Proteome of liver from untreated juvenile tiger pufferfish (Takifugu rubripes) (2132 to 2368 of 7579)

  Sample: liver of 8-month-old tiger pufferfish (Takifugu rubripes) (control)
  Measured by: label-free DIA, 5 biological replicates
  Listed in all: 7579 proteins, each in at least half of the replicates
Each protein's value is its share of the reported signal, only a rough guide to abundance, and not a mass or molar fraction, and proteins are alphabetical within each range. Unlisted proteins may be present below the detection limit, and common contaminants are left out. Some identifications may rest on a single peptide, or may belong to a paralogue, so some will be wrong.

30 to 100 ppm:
Pufferfish saxitoxin and tetrodotoxin binding protein type 2_1_8 (A0A0H5B137); OCIA domain-containing protein 1 (A0A3B5JWN2); CBM21 domain-containing protein (A0A3B5JWQ1); NADH:ubiquinone oxidoreductase subunit A4 (A0A3B5JYJ4); Aspartyl beta-hydroxylase/Triadin domain-containing protein (A0A3B5JZG5); PRA1 family protein (A0A3B5K4S6); Mono-ADP ribosylhydrolase 1 (A0A3B5K8V6); IST1 homolog (A0A3B5K9L8); RNA helicase (A0A3B5KBY8); COP9 signalosome complex subunit 4 (A0A3B5KE76); PAT complex subunit CCDC47 (A0A3B5KFX9); Ig-like domain-containing protein (A0A3B5KG98); Protein MIX23 (A0A3B5KK61); Transcription factor BTF3 (A0A3B5KLY9); Solute carrier family 38 member 5b (A0A674MAN1); Ig-like domain-containing protein (A0A674MAU4); non-specific serine/threonine protein kinase (A0A674MB16); X-prolyl aminopeptidase (aminopeptidase P) 2, membrane-bound (A0A674MH03); Calpain 1, (mu/I) large subunit a (A0A674MHN9); Scribble planar cell polarity protein (A0A674MI72).
Vesicle-fusing ATPase (A0A674MIN5); Heterogeneous nuclear ribonucleoprotein C (A0A674ML16); ethanolamine-phosphate cytidylyltransferase (A0A674MMH4); Ig-like domain-containing protein (A0A674MMS3); High mobility group box 2b (A0A674MPS5); G domain-containing protein (A0A674MXG3); Translocation protein SEC62 (A0A674NE18); Transportin 3 (A0A674NGV5); UV excision repair protein RAD23 (A0A674NHG6); Glia maturation factor beta (A0A674NM77); Biliverdin reductase A (A0A674NRQ6); Calpastatin (A0A674P9H6); Translation initiation factor eIF2B subunit alpha (A0A674PG35); Actin-related protein 2/3 complex subunit (A0A674PLJ2); Acyl-CoA-binding domain-containing protein 5 (acbd5); Long-chain-fatty-acid--CoA ligase (acsl1a); Acireductone dioxygenase (ADI1); Axin interactor, dorsalization associated (aida); Ankyrin repeat domain 22 (ankrd22); Armadillo repeat-containing protein 1 (armc1).
Beta-2-microglobulin (b2m); RAF proto-oncogene serine/threonine-protein kinase (BRAF); Mitotic checkpoint protein BUB3 (bub3); Bystin like (bysl); Complement C8 gamma chain (c8g); Coiled-coil domain containing 134 (ccdc134); CD44 antigen (cd44); Clathrin interactor 1-like (CLINT1); CLPTM1 regulator of GABA type A receptor forward trafficking (clptm1); Clustered mitochondria protein homolog (cluh); Catechol O-methyltransferase domain-containing protein 1-like (COMTD1); COP9 signalosome complex subunit 6 (COPS6); Cytochrome c oxidase subunit 5A, mitochondrial (COX5A); Cold shock domain containing E1 (csde1); Cullin-5 (cul5); CWF19-like protein 1 (cwf19l1); DDB1- and CUL4-associated factor 13 (dcaf13); RNA helicase (ddx27); RNA helicase (ddx42); Iodothyronine deiodinase (dio1).
DIS3 homolog, exosome endoribonuclease and 3'-5' exoribonuclease (DIS3); Distal membrane arm assembly complex 2 like (dmac2l); DnaJ heat shock protein family (Hsp40) member C13 (DNAJC13); Interferon-induced GTP-binding protein Mx (dnm1); Dynein light intermediate chain (dync1li2); ELMO domain containing 2 (elmod2); Family with sequence similarity 162 member A (fam162a); Squalene synthase (fdft1); FLII actin remodeling protein (flii); FrRunxb type2 (frRunxb); Formiminotransferase cyclodeaminase N-terminal like (ftcdnl1); L-fucose mutarotase (fuom); GH3 domain containing (ghdc); Guanine nucleotide-binding protein G(I)/G(S)/G(T) subunit beta-1 (gnb1); Golgin subfamily B member 1-like (GOLGB1); Beta-glucuronidase (GUSB); glycogenin glucosyltransferase (gyg2); Ig-like domain-containing protein (H2SGE6); Prothrombin (H2SPL5); arylamine N-acetyltransferase (H2TCT8).
Potassium channel tetramerisation domain containing 12b (H2TK13); Thymosin beta (H2UFI9); HHIP like 1 (HHIPL1); 3-hydroxyisobutyrate dehydrogenase (Hibadhb); hydroxymethylbilane synthase (hmbs); Oxidoreductase HTATIP2 (htatip2); HECT-type E3 ubiquitin transferase (HUWE1); Isocitrate dehydrogenase (idh3b); Interleukin enhancer binding factor 2 (ilf2); Mitochondrial inner membrane protease subunit (immp2l); Intersectin 1 (itsn1); Importin subunit alpha (kpna4); Lysosomal associated membrane protein 1a (lamp1a); Ragulator complex protein LAMTOR4 (lamtor4); Phosphatidylcholine-sterol acyltransferase (lcat); Leukocyte receptor cluster member 9 (leng9); Galectin (LGALS4); LIM domain-containing protein (LOC101061052); Hepatocyte nuclear factor 4, alpha (LOC101061608); Neutral cholesterol ester hydrolase 1-like (LOC101061646).
Serine/threonine-protein kinase 4 (LOC101061984); Protein CutA homolog (LOC101062066); Leukocyte elastase inhibitor-like (LOC101062127); Glycerol-3-phosphate dehydrogenase, mitochondrial (LOC101062218); Heat shock 70 kDa protein 4-like (LOC101062856); Inosine-5'-monophosphate dehydrogenase (LOC101063819); Testis expressed 264, ER-phagy receptor (LOC101065542); Antigen peptide transporter 2 (LOC101066072); Beta-1,4-galactosyltransferase (LOC101066088); Tudor domain-containing protein 7B-like (LOC101066426); Ribose-phosphate pyrophosphokinase 2 (LOC101066493); 3-oxoacyl-[acyl-carrier-protein] reductase FabG-like (LOC101066612); Serine/threonine-protein phosphatase 6 regulatory subunit 2-like (LOC101067363); PLAT domain-containing protein (LOC101068642); Serine and arginine rich splicing factor 6a (LOC101068731); cAMP-dependent protein kinase catalytic subunit alpha (LOC101069822); Ig-like domain-containing protein (LOC101070107); diphosphoinositol-polyphosphate diphosphatase (LOC101070249); Sodium-dependent multivitamin transporter-like (LOC101070485); Protein LSM14 homolog A-like (LOC101071011).
Fibulin-1-like (LOC101071044); MIA SH3 domain ER export factor 3 (LOC101071826); E3 ubiquitin-protein ligase TRIM39-like (LOC101072596); complement subcomponent C1r (LOC101072695); RNA-binding protein 4.1-like (LOC101073295); Eukaryotic translation initiation factor 1-like (LOC101073775); Lipolysis-stimulated lipoprotein receptor (LOC101073780); Serine/threonine-protein phosphatase (LOC101073968); Hepatocyte growth factor-like protein (LOC101073986); Cytochrome b-c1 complex subunit 6, mitochondrial (LOC101074663); Probable assembly chaperone of rpl4 (LOC101074705); Cationic amino acid transporter 3 (LOC101074727); non-specific serine/threonine protein kinase (LOC101074750); Transmembrane protein 254 (LOC101075140); Mimecan (LOC101075579); CD59 glycoprotein-like (LOC101075651); V-type proton ATPase subunit a (LOC101076056); Cathepsin B (LOC101076659); Peroxisomal succinyl-coenzyme A thioesterase-like (LOC101077058); Unconventional myosin-Ih-like (LOC101077781).
Cytochrome P450, family 24, subfamily A, polypeptide 1 (LOC101077963); Endoplasmic reticulum-Golgi intermediate compartment protein (LOC101078429); Large ribosomal subunit protein uL23m (LOC101078768); D-threo-3-hydroxyaspartate dehydratase-like (LOC101079404); Actin-related protein 2/3 complex subunit 1A-A-like (LOC101079431); Alpha-L-fucosidase (LOC101079676); Protein FAM98B-like (LOC101079751); Host cell factor 1-like (LOC101079994); Interleukin-1 receptor accessory protein-like (LOC105417273); Sterile alpha motif domain-containing protein 9-like (LOC105419432); Tumor-associated calcium signal transducer 2-like (LOC115249556); LPS-responsive vesicle trafficking, beach and anchor containing (LRBA); Eukaryotic translation initiation factor 4 gamma 2 (lyve1); Microtubule actin crosslinking factor 1 (MACF1); Multiple coagulation factor deficiency 2 (mcfd2); MICOS complex subunit MIC13 (micos13); Macrophage-expressed gene 1 protein (mpeg1); Large ribosomal subunit protein uL24m (mrpl24); Large ribosomal subunit protein mL45 (mrpl45); Serine/threonine-protein kinase TOR (mtor).
N-terminal amino-acid N(alpha)-acetyltransferase NatA (naa10); NADH-ubiquinone oxidoreductase chain 4 (NADH4); NADH dehydrogenase [ubiquinone] flavoprotein 2, mitochondrial (ndufv2); E3 ubiquitin-protein ligase (nedd4); Nidogen 1a (NID1); NIF3-like protein 1 (nif3l1); Negative regulator of ubiquitin like proteins 1 (nub1); P2X purinoceptor (p2rx7); Prenylcysteine oxidase 1 (pcyox1); Programmed cell death 10 (pdcd10); Dihydrolipoamide acetyltransferase component of pyruvate dehydrogenase complex (pdhx); PDS5 cohesin associated factor A (pds5a); Glycerol-3-phosphate phosphatase (pgp); DNA-directed RNA polymerase II subunit E (POLR2E); Peptidyl-prolyl cis-trans isomerase (ppih); Peptidyl-prolyl cis-trans isomerase (ppil1); Protein phosphatase 1G (ppm1g); protein-serine/threonine phosphatase (ppm1k); Serine/threonine-protein phosphatase (PPP2CB); Protein phosphatase 4 regulatory subunit 1 (PPP4R1).
Prolyl endopeptidase (prep); Pyridoxal phosphate homeostasis protein (PROSC); U4/U6 small nuclear ribonucleoprotein Prp31 (prpf31); Prune exopolyphosphatase 1 (prune1); Proteasome assembly chaperone 1 (psmg1); Prostaglandin reductase 2 (ptgr2); protein-tyrosine-phosphatase (PTPRc); PWP1 homolog, endonuclein (pwp1); Ras-related protein Rab-11A (rab11a); RAB35, member RAS oncogene family (rab35); RAB3 GTPase activating non-catalytic protein subunit 2 (rab3gap2); Geranylgeranyl transferase type-2 subunit alpha (rabggta); UV excision repair protein RAD23 (RAD23B); RAS p21 protein activator (GTPase activating protein) 1a (RASA1); Splicing factor 45 (rbm17); Ribosomal protein L7 like 1 (rpl7l1); RNA 3'-terminal phosphate cyclase (rtca); Reticulon (RTN3); S100/CaBP-9k-type calcium binding subdomain domain-containing protein (s100v2); SUMO-activating enzyme subunit 1 (sae1).
Secretory carrier-associated membrane protein (scamp4); SEC23 interacting protein (sec23ip); Selenoprotein T (selenot); Serpin domain-containing protein (serpinf2b); Sialic acid acetylesterase (siae); NAD-dependent protein deacetylase (sirt2); Solute carrier family 16 member 10 (slc16a10); Solute carrier family 25 member 24 (slc25a24); ADP/ATP translocase (slc25a4); Transporter (slc6a4); SWI/SNF related, matrix associated, actin dependent regulator of chromatin subfamily c member 1 (smarcc1); U1 small nuclear ribonucleoprotein A (snrpa); Serine and arginine rich splicing factor 11 (srsf11); Single stranded DNA binding protein 1 (ssbp1); Surfeit locus protein 1 (surf1); TBC1 domain family member 22A (tbc1d22a); Tubulin-specific chaperone A (tbca); THO complex subunit 2 (thoc2); THUMP domain containing 1 (thumpd1); Mitochondrial import inner membrane translocase subunit TIM44 (timm44).
Transmembrane protein 43 (TMEM43); DNA topoisomerase I (top1beta); non-specific serine/threonine protein kinase (tp53rk); Translin (tsn); Thioredoxin domain-containing protein 12 (txndc12); E2 NEDD8-conjugating enzyme (ube2m); Ubiquitin carboxyl-terminal hydrolase (USP10); Metavinculin (VCL); Vacuolar ATPase assembly factor VMA21 (vma21); Vacuolar protein sorting 13 homolog C (VPS13C); Vacuolar protein sorting 45 homolog (vps45); vesicle-fusing ATPase (vps4a); von Willebrand factor (VWF); Tryptophan--tRNA ligase, cytoplasmic (WARS1); Exportin 1 (XPO1); X-ray repair cross complementing 6 (xrcc6); Zinc finger, FYVE domain containing 21 (zfyve21).